Proteasome subunit beta type-7-A (PBB1) in Arabidopsis thaliana [O23710]

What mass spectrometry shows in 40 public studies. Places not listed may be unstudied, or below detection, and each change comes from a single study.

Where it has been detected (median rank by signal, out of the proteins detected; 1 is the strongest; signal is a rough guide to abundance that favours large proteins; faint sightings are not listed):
seed | rank 310 of 7800 (1 study)
root | rank 420 of 6600 (5 studies, 250 to 2400)
rosette | rank 930 of 4600 (2 studies, 860 to 1000)
shoot | rank 1000 of 5200 (4 studies, 500 to 1600)
seedling | rank 1000 of 4500 (14 studies, middle half 820 to 1500)
seedling (Arabidopsis thaliana with Actinacidiphila bryophytorum) | rank 820 of 2400 (1 study)
embryo | rank 750 of 1900 (1 study)
seedling (Arabidopsis thaliana with Actinacidiphila cocklensis) | rank 920 of 2400 (1 study)
leaf | rank 1200 of 3000 (5 studies, 890 to 1400)
whole plant | rank 1600 of 4600 (5 studies, 900 to 3100)
leaf epidermis (Arabidopsis thaliana with Fusarium graminearum) | rank 2000 of 3600 (1 study)
leaf epidermis | rank 2400 of 3700 (1 study)

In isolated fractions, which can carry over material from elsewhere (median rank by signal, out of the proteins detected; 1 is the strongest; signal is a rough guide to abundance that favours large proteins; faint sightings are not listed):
hypocotyl, cytosol | rank 490 of 2900 (1 study)
cell suspension culture, soluble fraction | rank 830 of 6000 (1 study)
leaf, membranes | rank 650 of 2600 (1 study)

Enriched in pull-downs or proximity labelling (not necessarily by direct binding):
affinity purifications from Arabidopsis thaliana seedlings | PAG1 pull-down vs untagged Col-0 control, both without ATP | 140-fold (n=3)
affinity purifications from Arabidopsis thaliana seedlings | RPT4a pull-down vs untagged Col-0 control, both without ATP | 10-fold (n=3)
affinity purifications from Arabidopsis thaliana seedlings | RPT4b pull-down vs untagged Col-0 control, both without ATP | 6-fold (n=3)
affinity purifications from Arabidopsis thaliana seedlings | PAG1 pull-down vs untagged Col-0 control, both with ATP | 170-fold (n=3)
affinity purifications from Arabidopsis thaliana seedlings | RPT4a pull-down vs untagged Col-0 control, both with ATP | 160-fold (n=3)
anti-HA immunoprecipitates from Arabidopsis thaliana seedlings | 3HA-FBW2 pull-down in ago1-27 mutant vs Col-0 control | quantified only in FBW2 in ago1-27 (n=4)
anti-GFP pull-downs from 7-day-old Arabidopsis thaliana seedlings expressing AP-3β-GFP vs anti-GFP pull-downs from 7-day-old Arabidopsis thaliana seedlings expressing GFP | AP-3β-GFP pull-down vs GFP alone | quantified only in AP-3β-GFP (n=2)